== SR45-TurboID proximity labeling versus nuclear TurboID-YFP in Arabidopsis thaliana seedlings ==

SR45 is a serine/arginine-rich splicing regulator that stably associates with ACINUS and SAP18. It was fused to the biotin ligase TurboID and expressed from its native promoter in the sr45-1 mutant. Ten-day-old seedlings were given biotin for one hour, biotinylated proteins were enriched with streptavidin, and these were compared with a nuclear-localized TurboID-YFP control.

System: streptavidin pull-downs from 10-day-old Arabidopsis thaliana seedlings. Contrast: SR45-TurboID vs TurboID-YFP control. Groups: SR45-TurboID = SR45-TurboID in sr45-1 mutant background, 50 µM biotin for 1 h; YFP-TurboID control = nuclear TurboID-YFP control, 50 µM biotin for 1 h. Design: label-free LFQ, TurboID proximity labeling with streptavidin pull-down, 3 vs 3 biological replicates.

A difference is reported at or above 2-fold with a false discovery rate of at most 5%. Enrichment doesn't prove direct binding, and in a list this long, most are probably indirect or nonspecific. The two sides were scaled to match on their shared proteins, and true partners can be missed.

Of 1385 proteins tested, 223 were enriched.

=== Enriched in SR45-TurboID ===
  At3g07790 – DGCR14-related | 130×, q=9e-06
  ESP3 – Pre-mRNA-splicing factor ATP-dependent RNA helicase DEAH1 | 110×, q=2e-05
  RH46 – DEAD-box ATP-dependent RNA helicase 46 | 110×, q=6e-06
  AT5G17900.1 – microfibrillar-associated protein-related | 72×, q=0.0001
  SUA – SUPPRESSOR OF ABI3-5 | 64×, q=1e-05
  AT3G23900 – RNA recognition motif (RRM)-containing protein | 59×, q=1e-05
  AT1G15200 – protein-protein interaction regulator family protein | 55×, q=0.001
  At5g47430 – E3 ubiquitin ligase PQT3-like | 54×, q=1e-05
  CYP95 – Peptidyl-prolyl cis-trans isomerase CYP95 | 50×, q=5e-06
  RH40 – DEAD-box ATP-dependent RNA helicase 40 | 45×, q=1e-05
  SMP2 – Pre-mRNA-splicing factor SLU7-B | 45×, q=3e-05
  FIPS5 – FIP1[V]-like protein | 45×, q=2e-05
  At1g80930 – MIF4G domain-containing protein / MA3 domain-containing protein | 44×, q=8e-05
  CYP63 – Peptidyl-prolyl cis-trans isomerase CYP63 | 43×, q=5e-06
  AT3G13200.1 – Cwf15 / Cwc15 cell cycle control family protein | 43×, q=7e-06
  CTN – Splicing factor Cactin | 39×, q=7e-06
  At2g27285 – Coiled-coil domain-containing protein 55 (DUF2040) | 36×, q=7e-05
  MTB – N6-adenosine-methyltransferase non-catalytic subunit MTB | 35×, q=1e-05
  At4g19190 – Uncharacterized zinc finger CCHC domain-containing protein At4g19190 | 34×, q=6e-06
  At2g02160 – Zinc finger CCCH domain-containing protein 17 | 33×, q=1e-05
  At1g10580 – Transducin/WD40 repeat-like superfamily protein | 33×, q=1e-05
  At3g49601 – FUNCTIONS IN: molecular_function unknown | 32×, q=7e-05
  At2g44200 – CBF1-interacting co-repressor CIR, N-terminal | 31×, q=0.0001
  AT4G02720.1 – unknown protein | 31×, q=1e-05
  TGH – G patch domain-containing protein TGH | 29×, q=2e-05
  SKIP – SNW/SKI-interacting protein | 29×, q=7e-06
  At3g12640 – RNA binding (RRM/RBD/RNP motifs) family protein | 28×, q=7e-06
  THO2 – THO complex subunit 2 | 26×, q=1e-05
  RH35 – DEAD-box ATP-dependent RNA helicase 35 | 26×, q=0.0004
  At2g45640 – Histone deacetylase complex subunit SAP18 | 26×, q=3e-05
  FDM4 – Factor of DNA methylation 4 | 25×, q=7e-05
  SMP1 – Pre-mRNA-splicing factor SLU7-A | 24×, q=1e-05
  RDM16 – Protein RDM16 | 24×, q=2e-05
  CUV – Pre-mRNA-splicing factor ATP-dependent RNA helicase DEAH7 | 23×, q=2e-05
  At1g07360 – Zinc finger CCCH domain-containing protein 4 | 22×, q=5e-06
  CYP18-2 – Peptidyl-prolyl cis-trans isomerase CYP18-2 | 21×, q=0.0001
  SR45_TurboID_VENUS – TurboID_YFP_NLS | 21×, q=7e-05
  RBM25 – RNA-binding motif protein 25 | 20×, q=1e-05
  CSU2 – Protein COP1 SUPPRESSOR 2 | 20×, q=9e-05
  AT4G28990 – RNA-binding protein-related | 20×, q=0.0004
  At3g26560 – Probable pre-mRNA-splicing factor ATP-dependent RNA helicase DEAH5 | 19×, q=8e-06
  DDL – FHA domain-containing protein DDL | 19×, q=3e-05
  At5g41770 – crooked neck protein, putative / cell cycle protein, putative | 19×, q=9e-06
  XRN3 – 5'-3' exoribonuclease 3 | 18×, q=5e-06
  RNU1 – U1 small nuclear ribonucleoprotein 70 kDa | 18×, q=8e-05
  MOS4 – Pre-mRNA-splicing factor SPF27 homolog | 18×, q=9e-05
  At2g44710 – RNA-binding (RRM/RBD/RNP motifs) family protein | 18×, q=7e-06
  U2AF65A – Splicing factor U2af large subunit A | 18×, q=1e-05
  CYP57 – Peptidyl-prolyl cis-trans isomerase CYP57 | 17×, q=3e-05
  RRC1 – Protein RRC1 | 17×, q=7e-05
  RH42 – DEAD-box ATP-dependent RNA helicase 42 | 15×, q=1e-05
  PRP38 – Pre-mRNA-splicing factor 38 | 15×, q=1e-05
  At5g53800 – unknown protein | 14×, q=8e-05
  PRP8A – Pre-mRNA-processing-splicing factor 8A | 14×, q=1e-05
  MTA – N(6)-adenosine-methyltransferase MT-A70-like | 14×, q=8e-05
  CLO – 110 kDa U5 small nuclear ribonucleoprotein component CLO | 14×, q=7e-05
  PRL1 – Protein pleiotropic regulatory locus 1 | 13×, q=2e-05
  SR34A – Serine/arginine-rich splicing factor SR34A | 13×, q=7e-05
  SE – Serrate RNA effector molecule | 13×, q=2e-05
  CBF5 – H/ACA ribonucleoprotein complex subunit 4 | 13×, q=1e-05
  CHR5 – Protein CHROMATIN REMODELING 5 | 13×, q=8e-06
  PRP19A – Pre-mRNA-processing factor 19 homolog 1 | 13×, q=7e-06
  AT5G40490.1 – RNA-binding (RRM/RBD/RNP motifs) family protein | 12×, q=1e-05
  RZ1C – Glycine-rich RNA-binding protein RZ1C | 12×, q=4e-05
  DRT111 – DNA-damage-repair/toleration protein 111 | 12×, q=8e-05
  At5g64270 – splicing factor, putative | 12×, q=0.0001
  AT5G55670 – RNA-binding (RRM/RBD/RNP motifs) family protein | 12×, q=0.0002
  SR34 – Serine/arginine-rich-splicing factor SR34 | 12×, q=1e-05
  At4g08350 – Putative transcription elongation factor SPT5 homolog 1 | 12×, q=8e-05
  DOT2 – SART-1 family protein DOT2 | 12×, q=5e-05
  SMU2 – Suppressor of mec-8 and unc-52 protein homolog 2 | 11×, q=1e-05
  VIP5 – Protein RTF1 homolog | 11×, q=5e-05
  CDC5 – Cell division cycle 5-like protein | 11×, q=2e-05
  RH14 – DEAD-box ATP-dependent RNA helicase 14 | 11×, q=1e-05
  MOS2 – Protein MOS2 | 11×, q=0.0001
  AT4G21660 – proline-rich spliceosome-associated (PSP) family protein | 11×, q=0.0003
  RSA1 – Protein SHORT ROOT IN SALT MEDIUM 1 | 10×, q=2e-05
  At3g03920 – Putative H/ACA ribonucleoprotein complex subunit 1-like protein 1 | 10×, q=0.0004
  NUCL1 – Nucleolin 1 | 10×, q=2e-05
  RH7 – DEAD-box ATP-dependent RNA helicase 7 | 10×, q=5e-05
  At4g25730 – FtsJ-like methyltransferase family protein | 9.6×, q=6e-05
  RH21 – DEAD-box ATP-dependent RNA helicase 21 | 9.5×, q=1e-05
  At5g28740 – Tetratricopeptide repeat (TPR)-like superfamily protein | 9.3×, q=1e-05
  PRP19B – Pre-mRNA-processing factor 19 homolog 2 | 9.2×, q=4e-05
  AT1G77320.2 – transcription coactivators | 9×, q=1e-05
  AT5G53440.1 – unknown protein | 8.8×, q=0.0002
  AT5G38600.1 – Proline-rich spliceosome-associated (PSP) family protein / zinc knuckle (CCHC-type) family protein | 8.7×, q=8e-05
  FREE1 – Protein FREE1 | 8.7×, q=3e-05
  MOS11 – Protein MODIFIER OF SNC1 11 | 8.5×, q=6e-05
  PRP40A – Pre-mRNA-processing protein 40A | 8.4×, q=0.0006
  At5g09880 – Splicing factor, CC1-like | 8.2×, q=0.01
  AT2G47640 – Small nuclear ribonucleoprotein family protein | 8×, q=0.0007
  At2g20490 – H/ACA ribonucleoprotein complex subunit 3-like protein | 8×, q=0.002
  PQT3 – E3 ubiquitin ligase PARAQUAT TOLERANCE 3 | 7.8×, q=0.007
  SCL30A – Serine/arginine-rich SC35-like splicing factor SCL30A | 7.7×, q=0.0001
  FIB2 – rRNA 2'-O-methyltransferase fibrillarin 2 | 7.6×, q=1e-05
  At2g19270 – AT2G19270 protein | 7.5×, q=4e-05
  At3g18640 – Zinc finger CCCH domain-containing protein 38 | 7.4×, q=0.01
  BRR2A – DExH-box ATP-dependent RNA helicase DExH12 | 7.4×, q=2e-05
  At1g13190 – RNA-binding (RRM/RBD/RNP motifs) family protein | 7.3×, q=0.0001
  CPL1 – RNA polymerase II C-terminal domain phosphatase-like 1 | 7.3×, q=0.002
  SPT16 – FACT complex subunit SPT16 | 7.2×, q=0.0006
  At2g38770 – P-loop containing nucleoside triphosphate hydrolases superfamily protein | 7×, q=8e-05
  NOP5-2 – Probable nucleolar protein 5-2 | 6.9×, q=4e-05
  RZ1A – Glycine-rich RNA-binding protein RZ1A | 6.8×, q=2e-05
  ALY4 – THO complex subunit 4D | 6.8×, q=3e-05
  AT1G20220.1 – Alba DNA/RNA-binding protein | 6.6×, q=3e-05
  ALY3 – THO complex subunit 4C | 6.5×, q=2e-05
  CFIS2 – Pre-mRNA cleavage factor Im 25 kDa subunit 2 | 6.5×, q=7e-05
  ALY1 – THO complex subunit 4A | 6.2×, q=0.0008
  At1g56110 – homolog of nucleolar protein NOP56 | 6×, q=2e-05
  At1g76010 – Alba DNA/RNA-binding protein | 6×, q=0.0003
  AT1G29250.1 – Alba DNA/RNA-binding protein | 5.9×, q=0.0009
  ABH1 – Nuclear cap-binding protein subunit 1 | 5.8×, q=0.001
  At5g08180 – H/ACA ribonucleoprotein complex subunit 2-like protein | 5.7×, q=0.002
  RS2Z32 – Serine/arginine-rich splicing factor RS2Z32 | 5.7×, q=0.0004
  At1g21580 – Uncharacterized protein At1g21580 | 5.7×, q=0.006
  AT4G39680 – SAP domain-containing protein | 5.7×, q=8e-05
  RH26 – DEAD-box ATP-dependent RNA helicase 26 | 5.6×, q=0.0003
  ILP1 – Transcriptional repressor ILP1 | 5.3×, q=0.0002
  SF1 – Splicing factor-like protein 1 | 5.3×, q=0.0002
  At1g27090 – glycine-rich protein | 5.3×, q=0.0009
  RSZ22A – Serine/arginine-rich splicing factor RSZ22A | 5.2×, q=0.0003
  TAF15B – Transcription initiation factor TFIID subunit 15b | 5.2×, q=0.001
  RS2Z33 – Serine/arginine-rich splicing factor RS2Z33 | 5.2×, q=0.0004
  At2g20330 – Transducin/WD40 repeat-like superfamily protein | 5×, q=8e-05
  At3g18790 – FUNCTIONS IN: molecular_function unknown | 4.9×, q=0.002
  CYP65 – Peptidyl-prolyl cis-trans isomerase CYP65 | 4.8×, q=0.0008
  At3g62310 – Probable pre-mRNA-splicing factor ATP-dependent RNA helicase DEAH2 | 4.8×, q=0.0001
  VIP2 – Protein PAF1 homolog | 4.8×, q=0.0006
  RCF3 – RNA-binding KH domain-containing protein RCF3 | 4.7×, q=8e-05
  SMD1B/SMD1A – Small nuclear ribonucleoprotein SmD1b | 4.5×, q=0.01
  RH29 – Putative DEAD-box ATP-dependent RNA helicase 29 | 4.5×, q=0.002
  CSP2 – Cold shock protein 2 | 4.3×, q=0.004
  At3g03340 – LUC7 related protein | 4.2×, q=0.005
  NSN1 – Guanine nucleotide-binding protein-like NSN1 | 4.1×, q=0.0001
  At3g27700 – Zinc finger CCCH domain-containing protein 41 | 4.1×, q=0.01
  RSZ22 – Serine/arginine-rich splicing factor RSZ22 | 4.1×, q=0.0001
  RLT1 – Homeobox-DDT domain protein RLT1 | 4×, q=0.003
  At2g18510 – RNA-binding (RRM/RBD/RNP motifs) family protein | 3.9×, q=0.0006
  RS41 – Serine/arginine-rich splicing factor RS41 | 3.9×, q=0.002
  AT2G16940 – Splicing factor, CC1-like | 3.9×, q=0.004
  RLM3 – Disease resistance protein RLM3 | 3.8×, q=0.01
  AN – C-terminal binding protein AN | 3.7×, q=0.002
  At2g25970 – KH domain-containing protein | 3.7×, q=8e-05
  MOS1 – Protein MODIFIER OF SNC1 1 | 3.6×, q=0.001
  Y14 – RNA-binding protein Y14 | 3.6×, q=0.005
  SPT6 – Transcription elongation factor SPT6 homolog | 3.5×, q=0.003
  CPL3 – RNA polymerase II C-terminal domain phosphatase-like 3 | 3.5×, q=0.0007
  RPS25E – Small ribosomal subunit protein eS25w | 3.3×, q=0.001
  RBG8 – Glycine-rich RNA-binding protein 8 | 3.3×, q=0.002
  ALY2 – THO complex subunit 4B | 3.2×, q=0.0004
  RBG7 – Glycine-rich RNA-binding protein 7 | 3.1×, q=0.001
  SSRP1 – FACT complex subunit SSRP1 | 3.1×, q=0.03
  AT5G11200 – DEAD/DEAH box RNA helicase family protein | 3×, q=0.0009
  CHR28 – Helicase-like transcription factor CHR28 | 3×, q=0.04
  NOP5-1 – Probable nucleolar protein 5-1 | 3×, q=0.01
  NTF2 – Nuclear transport factor 2 | 2.9×, q=0.003
  AT3G55220.1 – Cleavage and polyadenylation specificity factor (CPSF) A subunit protein | 2.8×, q=0.01
  At4g26450 – Uncharacterized protein At4g26450 | 2.8×, q=0.01
  PSRP5 – Large ribosomal subunit protein cL37 | 2.8×, q=0.02
  PCFS4 – Polyadenylation and cleavage factor homolog 4 | 2.7×, q=0.002
  HTR2/HTR4 – Histone H3.1 | 2.7×, q=0.04
  CP29A – 29 kDa ribonucleoprotein, chloroplastic | 2.7×, q=0.005
  STIPL1 – Septin and tuftelin-interacting protein 1 homolog 1 | 2.7×, q=0.03
  At1g68185 – Ubiquitin-like superfamily protein | 2.6×, q=0.03
  CIP7 – COP1-interacting protein 7 | 2.6×, q=0.04
  RGGC – RGG repeats nuclear RNA binding protein C | 2.6×, q=0.004
  VIP4 – Protein LEO1 homolog | 2.6×, q=0.02
  RPL29 – Large ribosomal subunit protein uL29c | 2.5×, q=0.02
  HDT2 – Histone deacetylase HDT2 | 2.5×, q=0.01
  At3g50370 – unknown protein | 2.5×, q=0.03
  At5g38840 – SMAD/FHA domain-containing protein | 2.5×, q=0.01
  CHR11 – ISWI chromatin-remodeling complex ATPase CHR11 | 2.5×, q=0.009
  RH3 – DEAD-box ATP-dependent RNA helicase 3, chloroplastic | 2.5×, q=0.0009
  DCP5 – Protein decapping 5 | 2.4×, q=0.005
  ARS1 – Protein ABA AND ROS SENSITIVE 1 | 2.4×, q=0.03
  AT2G36480 – ENTH/VHS family protein | 2.4×, q=0.009
  ATRX – Protein CHROMATIN REMODELING 20 | 2.4×, q=0.003
  RPL35 – Large ribosomal subunit protein bL35c | 2.3×, q=0.02
  TIC214 – Protein TIC 214 | 2.3×, q=0.006
  VIR – Protein virilizer homolog | 2.2×, q=0.04
  RPS26C – Small ribosomal subunit protein eS26x | 2.2×, q=0.004
  RPL18C – Large ribosomal subunit protein eL18x | 2.2×, q=0.02
  RPS27AB/RPS27AA – Ubiquitin-ribosomal protein eS31y fusion protein | 2.1×, q=0.009

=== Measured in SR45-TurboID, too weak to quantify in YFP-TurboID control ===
  CXIP4 – CAX-interacting protein 4 | 3/3 replicates
  At4g21110 – G10 family protein | 3/3 replicates
  At5g49400 – zinc knuckle (CCHC-type) family protein | 3/3 replicates
  AT2G18740.1 – Small nuclear ribonucleoprotein family protein | 3/3 replicates
  At4g08580 – microfibrillar-associated protein-related | 3/3 replicates
  At4g30220 – Probable small nuclear ribonucleoprotein F | 3/3 replicates
  CYP59 – Peptidyl-prolyl cis-trans isomerase CYP59 | 3/3 replicates
  At2g19870 – tRNA/rRNA methyltransferase (SpoU) family protein | 3/3 replicates
  CSU1 – E3 ubiquitin-protein ligase CSU1 | 3/3 replicates
  RH18 – DEAD-box ATP-dependent RNA helicase 18 | 3/3 replicates
  At1g03140 – splicing factor Prp18 family protein | 3/3 replicates
  At1g56290 – CwfJ-like family protein | 3/3 replicates
  At1g01350/At5g06420 – Zinc finger CCCH domain-containing protein 1 | 3/3 replicates
  CYP18-1 – Peptidyl-prolyl cis-trans isomerase CYP18-1 | 3/3 replicates
  SAC3A – SAC3 family protein A | 3/3 replicates
  At3g07170 – Sterile alpha motif (SAM) domain-containing protein | 3/3 replicates
  THO1 – THO complex subunit 1 | 3/3 replicates
  SMU1 – Suppressor of mec-8 and unc-52 protein homolog 1 | 3/3 replicates
  AT4G20440 – small nuclear ribonucleoprotein associated protein B | 3/3 replicates
  AT3G53030.1 – ser/arg-rich protein kinase 4 | 3/3 replicates
  At4g12640 – RNA recognition motif (RRM)-containing protein | 3/3 replicates
  At2g33440 – RNA-binding (RRM/RBD/RNP motifs) family protein | 3/3 replicates
  AT4G16530.1 – Family of unknown function (DUF577) | 3/3 replicates
  CYCL1-1 – Cyclin-L1-1 | 3/3 replicates
  At1g65280 – DNAJ heat shock N-terminal domain-containing protein | 3/3 replicates
  AT3G43590.1 – zinc knuckle (CCHC-type) family protein | 3/3 replicates
  CDC73 – Protein CDC73 homolog | 3/3 replicates
  At3g47120 – Zinc finger CCCH domain-containing protein 42 | 3/3 replicates
  RZ1B – Glycine-rich RNA-binding protein RZ1B | 3/3 replicates
  AT3G56720 – unknown protein | 3/3 replicates
  At5g19920 – Transducin/WD40 repeat-like superfamily protein | 3/3 replicates
  CPSF30 – 30-kDa cleavage and polyadenylation specificity factor 30 | 3/3 replicates
  AT5G22040 – unknown protein | 3/3 replicates
  AT3G56990.1 – embryo sac development arrest 7 | 3/3 replicates
  PRP40C – Pre-mRNA-processing protein 40C | 3/3 replicates
  RRP6L2 – Protein RRP6-like 2 | 3/3 replicates
  At5g48680 – Sterile alpha motif (SAM) domain-containing protein | 3/3 replicates
  RPL23AB/RPL23AA – Large ribosomal subunit protein uL23y | 3/3 replicates

Spliceosomal proteins dominate the enriched set, including DEAH/DEAD-box helicases (ESP3, RH46, RH40, RH35), SLU7-B, CWC15, Cactin, SKIP and several Sm-like snRNP proteins. Factors of other RNA-processing steps are also enriched, among them the m6A methyltransferase subunit MTB, the polyadenylation factors FIPS5 and CFIS2, and the transcription elongation factors SPT5 and LEO1.